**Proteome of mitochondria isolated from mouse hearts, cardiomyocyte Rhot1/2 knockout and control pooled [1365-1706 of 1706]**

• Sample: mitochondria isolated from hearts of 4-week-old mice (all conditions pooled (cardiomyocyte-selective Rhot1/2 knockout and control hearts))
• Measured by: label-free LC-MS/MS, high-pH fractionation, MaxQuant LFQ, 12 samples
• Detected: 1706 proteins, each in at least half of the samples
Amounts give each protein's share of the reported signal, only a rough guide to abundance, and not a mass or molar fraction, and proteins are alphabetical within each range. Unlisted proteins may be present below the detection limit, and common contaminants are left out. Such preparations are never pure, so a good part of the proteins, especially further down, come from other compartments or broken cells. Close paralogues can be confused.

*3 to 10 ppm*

| Symbol | Protein name | Known location |
| --- | --- | --- |
| Abca9 | ATP-binding cassette sub-family A member 9 | membrane |
| Abcb10 | ATP-binding cassette sub-family B member 10, mitochondrial | mitochondrion |
| Abcb7 | Iron-sulfur clusters transporter ABCB7, mitochondrial | mitochondrion |
| Abcd1 | ATP-binding cassette sub-family D member 1 | peroxisome and mitochondrion |
| Abhd18 | Protein ABHD18 | secreted |
| Acin1 | Apoptotic chromatin condensation inducer in the nucleus | nucleus and nucleoplasm |
| Acox3 | Peroxisomal acyl-coenzyme A oxidase 3 | peroxisome |
| Acyp1 | Acylphosphatase-1 |  |
| Add1 | Alpha-adducin | cytoplasm and cytoskeleton |
| Adprhl1 | Inactive ADP-ribosyltransferase ARH2 | cytoplasm and myofibril |
| Afdn | Afadin | cell junction and adherens junction |
| Afg3l1 | Mitochondrial inner membrane m-AAA protease component AFG3L1 | mitochondrion |
| Agfg1 | Arf-GAP domain and FG repeat-containing protein 1 | nucleus and cytoplasmic vesicle |
| Agrn | Agrin | synapse and cell membrane |
| Akap12 | A-kinase anchor protein 12 | cytoplasm and cytoskeleton |
| Alyref/Alyref2 | THO complex subunit 4 | nucleus and cytoplasm |
| Ampd3 | AMP deaminase 3 |  |
| Ap1b1 | AP-1 complex subunit beta-1 | cytoplasmic vesicle and clathrin-coated vesicle membrane |
| Apoc3 | Apolipoprotein C-III | secreted |
| Aqp1 | Aquaporin-1 | cell membrane |
| Arfgap1 | ADP-ribosylation factor GTPase-activating protein 1 | cytoplasm and Golgi |
| Arfgap2 | ADP-ribosylation factor GTPase-activating protein 2 | cytoplasm and Golgi |
| Arhgap1 | Rho GTPase-activating protein 1 | cytoplasm |
| Arhgef7 | Rho guanine nucleotide exchange factor 7 | cell junction and focal adhesion |
| Arl2 | ADP-ribosylation factor-like protein 2 | mitochondrion and cytoplasm |
| Arl6ip5 | PRA1 family protein 3 | endoplasmic reticulum and cell membrane |
| Arpp19/Ensa | cAMP-regulated phosphoprotein 19 | cytoplasm |
| Atic | Bifunctional purine biosynthesis protein ATIC | cytoplasm and cytosol |
| Atp1b3 | Sodium/potassium-transporting ATPase subunit beta-3 | apical cell membrane and basolateral cell membrane |
| Atp6v1e1 | V-type proton ATPase subunit E 1 | apical cell membrane and cytoplasmic vesicle |
| Atxn2 | Ataxin-2 | cytoplasm |
| Basp1 | Brain acid soluble protein 1 | cell membrane and cell projection |
| Bub3 | Mitotic checkpoint protein BUB3 | nucleus and chromosome |
| Bzw2 | eIF5-mimic protein 1 | cytoplasm |
| C1qb | Complement C1q subcomponent subunit B | secreted and cell surface |
| Ca1 | Carbonic anhydrase 1 | cytoplasm |
| Cacybp | Calcyclin-binding protein | nucleus and cytoplasm |
| Capn2 | Calpain-2 catalytic subunit | cytoplasm and cell membrane |
| Cavin3 | Caveolae-associated protein 3 | cytoplasm and cytosol |
| Cavin4 | Caveolae-associated protein 4 | cytoplasm and myofibril |
| Ccdc51 | Mitochondrial potassium channel | mitochondrion |
| Cct6a | T-complex protein 1 subunit zeta | cytoplasm |
| Cct8 | T-complex protein 1 subunit theta | cytoplasm and cytoskeleton |
| Cds2 | Phosphatidate cytidylyltransferase 2 | endoplasmic reticulum |
| Cdv3 | Protein CDV3 | cytoplasm |
| Cfb | Complement factor B | secreted and cell surface |
| Chd4 | Chromodomain-helicase-DNA-binding protein 4 | nucleus and cytoplasm |
| Ckap5 | Cytoskeleton-associated protein 5 | cytoplasm and cytoskeleton |
| Ckb | Creatine kinase B-type | cytoplasm and cytosol |
| Clic1 | Chloride intracellular channel protein 1 | nucleus and cytoplasm |
| Clip1 | CAP-Gly domain-containing linker protein 1 | cytoplasm and cytoskeleton |
| Cmya5 | Cardiomyopathy-associated protein 5 | nucleus and cytoplasm |
| Coa8 | Cytochrome c oxidase assembly factor 8 | mitochondrion |
| Cobll1 | Cordon-bleu protein-like 1 |  |
| Comtd1 | Catechol O-methyltransferase domain-containing protein 1 | membrane |
| Coq8b | Atypical kinase COQ8B, mitochondrial | mitochondrion and cytoplasm |
| Coro1c | Coronin-1C | cell membrane and cell projection |
| Cotl1 | Coactosin-like protein | cytoplasm and cytoskeleton |
| Cox8b | Cytochrome c oxidase subunit 8B, mitochondrial | mitochondrion |
| Crot | Peroxisomal carnitine O-octanoyltransferase | peroxisome |
| Csnk2a1 | Casein kinase II subunit alpha | nucleus |
| Csnk2b | Casein kinase II subunit beta | nucleus |
| Csrp2 | Cysteine and glycine-rich protein 2 | nucleus |
| Ctnna3 | Catenin alpha-3 | cytoplasm and cytoskeleton |
| Dbnl | Drebrin-like protein | cytoplasm and cytoskeleton |
| Ddx39b | Spliceosome RNA helicase Ddx39b | nucleus and cytoplasm |
| Ddx6 | Probable ATP-dependent RNA helicase DDX6 | cytoplasm and p-body |
| Dhrs11 | Dehydrogenase/reductase SDR family member 11 | secreted |
| Diaph2 | Protein diaphanous homolog 2 |  |
| Dync1i2 | Cytoplasmic dynein 1 intermediate chain 2 | cytoplasm and cytoskeleton |
| Dysf | Dysferlin | cell membrane and sarcolemma |
| Efhd2/Efhd1 | EF-hand domain-containing protein D2 | membrane raft |
| Eif2s2 | Eukaryotic translation initiation factor 2 subunit 2 | cytoplasm and cytosol |
| Eif3g | Eukaryotic translation initiation factor 3 subunit G | cytoplasm and nucleus |
| Eif4a3 | Eukaryotic initiation factor 4A-III | nucleus and cytoplasm |
| Eif4g2 | Eukaryotic translation initiation factor 4 gamma 2 |  |
| Emc2 | ER membrane protein complex subunit 2 | endoplasmic reticulum |
| Emc8 | ER membrane protein complex subunit 8 | endoplasmic reticulum |
| Eml1 | Echinoderm microtubule-associated protein-like 1 | cytoplasm and perinuclear region |
| Entpd2 | Ectonucleoside triphosphate diphosphohydrolase 2 | cell membrane |
| Eral1 | GTPase Era, mitochondrial | mitochondrion |
| Erap1 | Endoplasmic reticulum aminopeptidase 1 | endoplasmic reticulum |
| Erh | Enhancer of rudimentary homolog | nucleus |
| Etf1 | Eukaryotic peptide chain release factor subunit 1 | cytoplasm |
| Fam185a | Protein FAM185A |  |
| Fkbp4 | Peptidyl-prolyl cis-trans isomerase FKBP4 | cytoplasm and cytosol |
| Fkbp8 | Peptidyl-prolyl cis-trans isomerase FKBP8 | mitochondrion |
| Flnb | Filamin-B | cytoplasm and cell cortex |
| Fubp1 | Far upstream element-binding protein 1 | nucleus |
| Fyco1 | FYVE and coiled-coil domain-containing protein 1 | cytoplasmic vesicle and autophagosome |
| G3bp2 | Ras GTPase-activating protein-binding protein 2 | cytoplasm and stress granule |
| Gaa | Lysosomal alpha-glucosidase | lysosome |
| Gatm | Glycine amidinotransferase, mitochondrial | mitochondrion |
| Gcat | 2-amino-3-ketobutyrate coenzyme A ligase, mitochondrial | mitochondrion and nucleus |
| Gimap4 | GTPase IMAP family member 4 | cytoplasm and cytosol |
| Glo1 | Lactoylglutathione lyase |  |
| Glrx | Glutaredoxin-1 | cytoplasm |
| Glrx3 | Glutaredoxin-3 | cytoplasm and cytosol |
| Golga3 | Golgin subfamily A member 3 | cytoplasm and Golgi |
| Gtpbp8 | GTP-binding protein 8 |  |
| Guk1 | Guanylate kinase | photoreceptor inner segment and cytoplasm |
| Gypa | Glycophorin-A | membrane |
| Gypc | Glycophorin-C | cell membrane |
| Hax1 | HCLS1-associated protein X-1 | mitochondrion and endoplasmic reticulum |
| Homer1 | Homer protein homolog 1 | cytoplasm and postsynaptic density |
| Hopx | Homeodomain-only protein | nucleus and cytoplasm |
| Hsdl1 | Inactive hydroxysteroid dehydrogenase-like protein 1 | mitochondrion |
| Idi1 | Isopentenyl-diphosphate Delta-isomerase 1 | peroxisome |
| Ifi30 | Gamma-interferon-inducible lysosomal thiol reductase | secreted and lysosome |
| Ipo5 | Importin-5 | cytoplasm and nucleus |
| Iqgap1 | Ras GTPase-activating-like protein IQGAP1 | cell membrane and nucleus |
| Jam2 | Junctional adhesion molecule B | cell membrane and cell junction |
| Khdrbs1 | KH domain-containing, RNA-binding, signal transduction-associated protein 1 | nucleus and cytoplasm |
| Kif3a | Kinesin-like protein KIF3A | cytoplasm and cytoskeleton |
| Kpnb1 | Importin subunit beta-1 | cytoplasm and nucleus |
| Lactb2 | Endoribonuclease LACTB2 | mitochondrion |
| Lama5 | Laminin subunit alpha-5 | secreted and extracellular space |
| Lars1 | Leucine--tRNA ligase, cytoplasmic | cytoplasm |
| Lims1 | LIM and senescent cell antigen-like-containing domain protein 1 | cell junction and focal adhesion |
| Lipa | Lysosomal acid lipase/cholesteryl ester hydrolase | lysosome |
| Macf1 | Microtubule-actin cross-linking factor 1, isoforms 1/2/3/4 | cytoplasm and cytoskeleton |
| Malsu1 | Mitochondrial assembly of ribosomal large subunit protein 1 | mitochondrion |
| Manba | Beta-mannosidase | lysosome |
| Map7d1 | MAP7 domain-containing protein 1 | cytoplasm and cytoskeleton |
| Mapre2 | Microtubule-associated protein RP/EB family member 2 | cytoplasm and cytoskeleton |
| Mcam | Cell surface glycoprotein MUC18 | membrane |
| Mcfd2 | Multiple coagulation factor deficiency protein 2 homolog | endoplasmic reticulum and Golgi |
| Mcts1/Mcts2 | Malignant T-cell-amplified sequence 1 | cytoplasm |
| Mcu | Calcium uniporter protein, mitochondrial | mitochondrion |
| Mdp1 | Magnesium-dependent phosphatase 1 |  |
| Mecp2 | Methyl-CpG-binding protein 2 | nucleus |
| Mff | Mitochondrial fission factor | mitochondrion and peroxisome |
| Mia3 | Transport and Golgi organization protein 1 homolog | endoplasmic reticulum |
| Micu1 | Calcium uptake protein 1, mitochondrial | mitochondrion |
| Mlip | Muscular LMNA-interacting protein | nucleus and pml body |
| Mmrn2 | Multimerin-2 | secreted and extracellular space |
| Mrc2 | C-type mannose receptor 2 | membrane |
| Mrm2 | rRNA methyltransferase 2, mitochondrial | mitochondrion |
| Msi2 | RNA-binding protein Musashi homolog 2 | cytoplasm |
| Mtch1 | Mitochondrial carrier homolog 1 | mitochondrion |
| Mterf3 | Transcription termination factor 3, mitochondrial | mitochondrion |
| Mthfd2l | Bifunctional methylenetetrahydrofolate dehydrogenase/cyclohydrolase 2, mitochondrial | mitochondrion |
| Mtrfr | Mitochondrial translation release factor in rescue | mitochondrion |
| Mvp | Major vault protein | cytoplasm and nucleus |
| Myl4 | Myosin light chain 4 |  |
| Myzap | Myocardial zonula adherens protein | cytoplasm and cytoskeleton |
| Nadk2 | NAD kinase 2, mitochondrial | mitochondrion |
| Nedd4 | E3 ubiquitin-protein ligase NEDD4 | cytoplasm and nucleus |
| Nedd8 | Ubiquitin-like protein NEDD8 | nucleus |
| Ngrn | Neugrin | nucleus and secreted |
| Nipsnap1 | Protein NipSnap homolog 1 | mitochondrion |
| Nme1 | Nucleoside diphosphate kinase A | cytoplasm and nucleus |
| Noa1 | Nitric oxide-associated protein 1 | mitochondrion |
| Nop56 | Nucleolar protein 56 | nucleus and nucleolus |
| Nploc4 | Nuclear protein localization protein 4 homolog | cytoplasm and cytosol |
| Nsf | Vesicle-fusing ATPase | cytoplasm |
| Numa1 | Nuclear mitotic apparatus protein 1 | nucleus and nucleoplasm |
| P4ha1 | Prolyl 4-hydroxylase subunit alpha-1 | endoplasmic reticulum |
| P4ha2 | Prolyl 4-hydroxylase subunit alpha-2 | endoplasmic reticulum |
| Pacsin3 | Protein kinase C and casein kinase II substrate protein 3 | cytoplasm and cell membrane |
| Pak2 | Serine/threonine-protein kinase PAK 2 | cytoplasm and nucleus |
| Palld | Palladin | cytoplasm and cytoskeleton |
| Palmd | Palmdelphin | cytoplasm and cell projection |
| Parvb | Beta-parvin | cell junction and focal adhesion |
| Pcyox1 | Prenylcysteine oxidase 1 | lysosome |
| Pdap1 | 28 kDa heat- and acid-stable phosphoprotein |  |
| Pdlim5 | PDZ and LIM domain protein 5 | postsynaptic density and presynapse |
| Pex14 | Peroxisomal membrane protein PEX14 | peroxisome |
| Pex19 | Peroxisomal biogenesis factor 19 | cytoplasm and peroxisome |
| Pfkp | ATP-dependent 6-phosphofructokinase, platelet type | cytoplasm |
| Pgam1 | Phosphoglycerate mutase 1 |  |
| Pgm5 | Phosphoglucomutase-like protein 5 | cell junction and adherens junction |
| Pgrmc1 | Membrane-associated progesterone receptor component 1 | microsome membrane and endoplasmic reticulum |
| Pgs1 | CDP-diacylglycerol--glycerol-3-phosphate 3-phosphatidyltransferase, mitochondrial | mitochondrion |
| Phpt1 | 14 kDa phosphohistidine phosphatase | cytoplasm |
| Plbd2 | Putative phospholipase B-like 2 | lysosome |
| Pld4 | 5'-3' exonuclease PLD4 | endoplasmic reticulum and Golgi |
| Popdc1 | Popeye domain-containing protein 1 | lateral cell membrane and cell junction |
| Ppid | Peptidyl-prolyl cis-trans isomerase D | cytoplasm and nucleus |
| Ppp2ca/Ppp2cb | Serine/threonine-protein phosphatase 2A catalytic subunit alpha isoform | cytoplasm and nucleus |
| Prkar2a | cAMP-dependent protein kinase type II-alpha regulatory subunit | cytoplasm and cell membrane |
| Prxl2a | Peroxiredoxin-like 2A | cytoplasm and secreted |
| Psma3 | Proteasome subunit alpha type-3 | cytoplasm and nucleus |
| Psma4 | Proteasome subunit alpha type-4 | cytoplasm and nucleus |
| Psma5 | Proteasome subunit alpha type-5 | cytoplasm and nucleus |
| Psmb4 | Proteasome subunit beta type-4 | cytoplasm and nucleus |
| Psmb7 | Proteasome subunit beta type-7 | cytoplasm and nucleus |
| Psmc6 | 26S proteasome regulatory subunit 10B | cytoplasm and nucleus |
| Psmd1 | 26S proteasome non-ATPase regulatory subunit 1 |  |
| Psmd2 | 26S proteasome non-ATPase regulatory subunit 2 |  |
| Psmd3 | 26S proteasome non-ATPase regulatory subunit 3 |  |
| Ptpn11 | Tyrosine-protein phosphatase non-receptor type 11 | cytoplasm |
| Ptrh1 | Probable peptidyl-tRNA hydrolase |  |
| Pura | Transcriptional activator protein Pur-alpha | nucleus |
| Purb | Transcriptional regulator protein Pur-beta | nucleus |
| Qars1 | Glutamine--tRNA ligase | cytoplasm and cytosol |
| Qki | KH domain-containing RNA-binding protein QKI | cytoplasm and nucleus |
| Rab12 | Ras-related protein Rab-12 | recycling endosome membrane and lysosome |
| Rab1a | Ras-related protein Rab-1A | Golgi and endoplasmic reticulum |
| Rab1b | Ras-related protein Rab-1B | cytoplasm and membrane |
| Rab21 | Ras-related protein Rab-21 | endoplasmic reticulum and Golgi |
| Rab5c | Ras-related protein Rab-5C | cell membrane and early endosome membrane |
| Rad21 | Double-strand-break repair protein rad21 homolog | nucleus and chromosome |
| Rbfa | Putative ribosome-binding factor A, mitochondrial | mitochondrion |
| Rbm39 | RNA-binding protein 39 | nucleus |
| Rbx1 | E3 ubiquitin-protein ligase RBX1 | cytoplasm and nucleus |
| Rcc1l | RCC1-like G exchanging factor-like protein | mitochondrion |
| Rhot1 | Mitochondrial Rho GTPase 1 | mitochondrion |
| Rnh1 | Ribonuclease inhibitor | cytoplasm and nucleus |
| Rpusd4 | Pseudouridylate synthase RPUSD4, mitochondrial | mitochondrion and nucleus |
| Rras | Ras-related protein R-Ras | cell membrane |
| Rras2 | Ras-related protein R-Ras2 | cell membrane and Golgi |
| Sdhaf3 | Succinate dehydrogenase assembly factor 3, mitochondrial | mitochondrion |
| Sec13 | Protein SEC13 homolog | cytoplasmic vesicle and copii-coated vesicle membrane |
| Serpinb6 | Serpin B6 | cytoplasm |
| Set | Protein SET | cytoplasm and cytosol |
| Sfxn3 | Sideroflexin-3 | mitochondrion |
| Skp1 | S-phase kinase-associated protein 1 |  |
| Slc25a10 | Mitochondrial dicarboxylate carrier | mitochondrion |
| Slc25a24 | Mitochondrial adenyl nucleotide antiporter SLC25A24 | mitochondrion |
| Slc3a2 | Amino acid transporter heavy chain SLC3A2 | apical cell membrane and cell membrane |
| Slmap | Sarcolemmal membrane-associated protein | cell membrane and sarcolemma |
| Smtn | Smoothelin | cytoplasm and cytoskeleton |
| Snx2 | Sorting nexin-2 | early endosome membrane and cell projection |
| Snx5 | Sorting nexin-5 | endosome and early endosome |
| Speg | Striated muscle-specific serine/threonine-protein kinase | nucleus |
| Spns1 | Protein spinster homolog 1 | lysosome |
| St13 | Hsc70-interacting protein | cytoplasm |
| Strn3 | Striatin-3 | cytoplasm and membrane |
| Stxbp1 | Syntaxin-binding protein 1 | cytoplasm and cytosol |
| Stxbp3 | Syntaxin-binding protein 3 | cytoplasm and cytosol |
| Syncrip | Heterogeneous nuclear ribonucleoprotein Q | nucleus and nucleoplasm |
| Synpo | Synaptopodin | cytoplasm and cytoskeleton |
| Tafazzin | Tafazzin | mitochondrion |
| Tcerg1 | Transcription elongation regulator 1 | nucleus |
| Thrap3 | Thyroid hormone receptor-associated protein 3 | nucleus and nucleoplasm |
| Timmdc1 | Complex I assembly factor TIMMDC1, mitochondrial | mitochondrion |
| Tkt | Transketolase |  |
| Tmed10 | Transmembrane emp24 domain-containing protein 10 | endoplasmic reticulum and Golgi |
| Tmem70 | Transmembrane protein 70, mitochondrial | mitochondrion |
| Tmod3 | Tropomodulin-3 | cytoplasm and cytoskeleton |
| Tmx4 | Thioredoxin-related transmembrane protein 4 | nucleus and endoplasmic reticulum |
| Tns2 | Tensin-2 | cell junction and focal adhesion |
| Trabd | TraB domain-containing protein |  |
| Trub2 | Pseudouridylate synthase TRUB2, mitochondrial | mitochondrion |
| Tubb2b/Tubb2a | Tubulin beta-2B chain | cytoplasm and cytoskeleton |
| Txlnb | Beta-taxilin |  |
| U2af2 | Splicing factor U2AF 65 kDa subunit | nucleus |
| Ube2l3 | Ubiquitin-conjugating enzyme E2 L3 | nucleus and cytoplasm |
| Ucp3 | Putative mitochondrial transporter UCP3 | mitochondrion |
| Vapb | Vesicle-associated membrane protein-associated protein B | endoplasmic reticulum |
| Vat1 | Synaptic vesicle membrane protein VAT-1 homolog | cytoplasm and mitochondrion |
| Vps13c | Intermembrane lipid transfer protein VPS13C | mitochondrion and lipid droplet |
| Vti1b | Vesicle transport through interaction with t-SNAREs homolog 1B | early endosome membrane and late endosome membrane |

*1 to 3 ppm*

| Gene | Protein | Known location |
| --- | --- | --- |
| Aak1 | AP2-associated protein kinase 1 | cell membrane and membrane |
| Abat | 4-aminobutyrate aminotransferase, mitochondrial | mitochondrion |
| Abcb6 | ATP-binding cassette sub-family B member 6 | cell membrane and mitochondrion |
| Abcc9 | ATP-binding cassette sub-family C member 9 | membrane |
| Acss3 | Acyl-CoA synthetase short-chain family member 3, mitochondrial | mitochondrion |
| Adsl | Adenylosuccinate lyase |  |
| Akap7 | A-kinase anchor protein 7 isoform gamma | nucleus and cytoplasm |
| Api5 | Apoptosis inhibitor 5 | nucleus and cytoplasm |
| Apoa4 | Apolipoprotein A-IV | secreted |
| Atp6v1h | V-type proton ATPase subunit H | cytoplasmic vesicle and clathrin-coated vesicle membrane |
| Atp8a1 | Phospholipid-transporting ATPase IA | cytoplasmic vesicle and secretory vesicle |
| Bag2 | BAG family molecular chaperone regulator 2 |  |
| Cacna2d1 | Voltage-dependent calcium channel subunit alpha-2/delta-1 | membrane and cell membrane |
| Capn1 | Calpain-1 catalytic subunit | cytoplasm and cell membrane |
| Ccdc69 | Coiled-coil domain-containing protein 69 | cytoplasm and cytoskeleton |
| Cmpk2 | UMP-CMP kinase 2, mitochondrial | mitochondrion |
| Col1a2 | Collagen alpha-2(I) chain | secreted and extracellular space |
| Colgalt1 | Procollagen galactosyltransferase 1 | endoplasmic reticulum |
| Coro6 | Coronin-6 |  |
| Cul3 | Cullin-3 | nucleus and Golgi |
| Cul5 | Cullin-5 | nucleus |
| Cyba | Cytochrome b-245 light chain | cell membrane |
| Cyp20a1 | Cytochrome P450 20A1 | membrane |
| Dab2 | Disabled homolog 2 | cytoplasmic vesicle and clathrin-coated vesicle membrane |
| Dctn2 | Dynactin subunit 2 | cytoplasm and cytoskeleton |
| Ddx17 | Probable ATP-dependent RNA helicase DDX17 | nucleus and nucleolus |
| Dnaja1 | DnaJ homolog subfamily A member 1 | membrane and cytoplasm |
| Drg1 | Developmentally-regulated GTP-binding protein 1 | nucleus and cytoplasm |
| Dync1li2 | Cytoplasmic dynein 1 light intermediate chain 2 | cytoplasm and cytoskeleton |
| Ehbp1l1 | EH domain-binding protein 1-like protein 1 | endosome and recycling endosome |
| Eif4ebp1 | Eukaryotic translation initiation factor 4E-binding protein 1 | cytoplasm and nucleus |
| Eps15l1 | Epidermal growth factor receptor substrate 15-like 1 | cell membrane and nucleus |
| Fcgrt | IgG receptor FcRn large subunit p51 | cell membrane and endosome membrane |
| Golph3/Golph3l | Golgi phosphoprotein 3 | Golgi and mitochondrion |
| Grpel2 | GrpE protein homolog 2, mitochondrial | mitochondrion |
| Hnrnph1 | Heterogeneous nuclear ribonucleoprotein H | nucleus and nucleoplasm |
| Hnrnpul2 | Heterogeneous nuclear ribonucleoprotein U-like protein 2 | nucleus |
| Hsbp1 | Heat shock factor-binding protein 1 | nucleus |
| Igbp1 | Immunoglobulin-binding protein 1 | cytoplasm |
| Klhl41 | Kelch-like protein 41 | cytoplasm and cytoskeleton |
| Lta4h | Leukotriene A-4 hydrolase | cytoplasm |
| Map1b | Microtubule-associated protein 1B | cytoplasm and cytoskeleton |
| Mapre1 | Microtubule-associated protein RP/EB family member 1 | cytoplasm and cytoskeleton |
| Mcl1 | Induced myeloid leukemia cell differentiation protein Mcl-1 homolog | membrane and cytoplasm |
| Mfge8 | Lactadherin | membrane and secreted |
| Mob4 | MOB-like protein phocein | cytoplasm and perinuclear region |
| Mocs1 | Molybdenum cofactor biosynthesis protein 1 |  |
| Mrs2 | Magnesium transporter MRS2 homolog, mitochondrial | mitochondrion |
| Napg | Gamma-soluble NSF attachment protein | membrane and Golgi |
| Ndrg1 | Protein NDRG1 | cytoplasm and cytosol |
| Nenf | Neudesin | secreted and extracellular space |
| Ogn | Mimecan | secreted and extracellular space |
| Pls3 | Plastin-3 | cytoplasm |
| Pnn | Pinin | nucleus and cell junction |
| Ppp6r3 | Serine/threonine-protein phosphatase 6 regulatory subunit 3 | cytoplasm and nucleus |
| Prepl | Prolyl endopeptidase-like | cytoplasm and cytosol |
| Prkcb/Prkca | Protein kinase C beta type | cytoplasm and nucleus |
| Prps1/Prps2 | Ribose-phosphate pyrophosphokinase 1 |  |
| Psmc1 | 26S proteasome regulatory subunit 4 | cytoplasm and nucleus |
| Psmc2 | 26S proteasome regulatory subunit 7 | cytoplasm |
| Psmc4 | 26S proteasome regulatory subunit 6B | cytoplasm and nucleus |
| Psmd13 | 26S proteasome non-ATPase regulatory subunit 13 |  |
| Psmd4 | 26S proteasome non-ATPase regulatory subunit 4 |  |
| Raly | RNA-binding protein Raly | nucleus |
| Rap1a | Ras-related protein Rap-1A | cell membrane and cell junction |
| Sec31a | Protein transport protein Sec31A | cytoplasm and cytoplasmic vesicle |
| Sh3kbp1 | SH3 domain-containing kinase-binding protein 1 | cytoplasm and cytoskeleton |
| Slc30a9 | Proton-coupled zinc antiporter SLC30A9, mitochondrial | mitochondrion and nucleus |
| Smc1a | Structural maintenance of chromosomes protein 1A | nucleus and chromosome |
| Spg7 | Mitochondrial inner membrane m-AAA protease component paraplegin | mitochondrion |
| Sptan1 | Spectrin alpha chain, non-erythrocytic 1 | cytoplasm and cytoskeleton |
| Surf4 | Surfeit locus protein 4 | endoplasmic reticulum and Golgi |
| Tppp | Tubulin polymerization-promoting protein | Golgi and cytoplasm |
| Tpr | Nucleoprotein TPR | nucleus and nuclear pore complex |
| Trim25 | E3 ubiquitin/ISG15 ligase TRIM25 | cytoplasm and stress granule |
| Txndc17 | Thioredoxin domain-containing protein 17 | cytoplasm |
| Ube2m | NEDD8-conjugating enzyme Ubc12 |  |
| Zyx | Zyxin | cytoplasm and cytoskeleton |

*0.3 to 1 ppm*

| Gene name | Protein | Known location |
| --- | --- | --- |
| Acp1 | Low molecular weight phosphotyrosine protein phosphatase | cytoplasm |
| Atp2b1 | Plasma membrane calcium-transporting ATPase 1 | cell membrane and basolateral cell membrane |
| Eif3m | Eukaryotic translation initiation factor 3 subunit M | cytoplasm |
| Fnta | Protein farnesyltransferase/geranylgeranyltransferase type-1 subunit alpha |  |
| Nop58 | Nucleolar protein 58 | nucleus and nucleolus |
| Obsl1 | Obscurin-like protein 1 | cytoplasm and perinuclear region |
| Pi4k2a | Phosphatidylinositol 4-kinase type 2-alpha | Golgi and membrane raft |
| Rap2c/Rap2a/Rap2b | Ras-related protein Rap-2c | cytoplasm and recycling endosome membrane |
| Svil | Supervillin | cell membrane and cytoplasm |

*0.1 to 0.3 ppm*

| Symbol | Protein | Known location |
| --- | --- | --- |
| Akap13 | A-kinase anchor protein 13 | cytoplasm and cytosol |